**CTHT_0071490 Uncharacterized protein in Chaetomium thermophilum**

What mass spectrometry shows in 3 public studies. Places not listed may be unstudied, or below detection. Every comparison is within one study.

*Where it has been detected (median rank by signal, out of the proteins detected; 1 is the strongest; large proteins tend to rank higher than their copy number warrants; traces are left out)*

- cultured cells [#2300 of 5000 (1 study)]
- mycelium [#2100 of 3700 (1 study)]

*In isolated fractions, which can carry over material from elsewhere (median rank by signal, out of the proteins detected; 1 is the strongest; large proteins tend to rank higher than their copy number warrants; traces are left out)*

- cultured cells, high-molecular-weight SEC fractions [#400 of 3000 (1 study)]